== queF (NADPH-dependent 7-cyano-7-deazaguanine reductase), Bacillus subtilis ==

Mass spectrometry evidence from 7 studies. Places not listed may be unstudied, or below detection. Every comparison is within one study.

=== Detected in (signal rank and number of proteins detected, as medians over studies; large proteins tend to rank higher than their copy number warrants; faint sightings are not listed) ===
- cultured cells | rank 640 of 1700 (6 studies, 380 to 870)
- pellicle biofilm | rank 910 of 2500 (1 study)

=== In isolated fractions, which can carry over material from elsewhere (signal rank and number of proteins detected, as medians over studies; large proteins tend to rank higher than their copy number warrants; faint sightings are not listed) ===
- cultured cells, soluble fraction | rank 280 of 1700 (1 study)

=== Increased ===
- 20 h vs 8 h of biofilm growth, in pellicle biofilm of Bacillus subtilis NCIB 3610: 1.8x (n=3)

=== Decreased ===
- 3% ethanol (60 min) vs untreated, in Bacillus subtilis PY79 wild-type cells: 1.9x (n=3)
- 3% ethanol (60 min) vs untreated, in stressosome deletion strain, in Bacillus subtilis PY79 cells with clean deletion of rsbRA-rsbS and all other stressosome components: 1.7x (n=3)
- 3% ethanol (60 min) vs untreated, in rsbRA/rsbS stop-codon strain, in Bacillus subtilis PY79 cells with stop codons in rsbRA and rsbS and deletion of other stressosome components: 1.9x (n=3)
- transition phase vs late exponential phase, wild type, in Bacillus subtilis 168 cells grown in LB: 3x (n=4)